== TBC1 domain family member 7 (Tbc1d7), Rattus norvegicus ==

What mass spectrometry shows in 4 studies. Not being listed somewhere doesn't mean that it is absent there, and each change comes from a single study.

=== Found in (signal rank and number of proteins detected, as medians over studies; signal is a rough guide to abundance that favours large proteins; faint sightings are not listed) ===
- neurointermediate lobe of pituitary; no. 4300 of 7800 (1 study)
- frontal cortex; no. 4600 of 6700 (1 study)
- hippocampus; no. 5500 of 8500 (2 studies)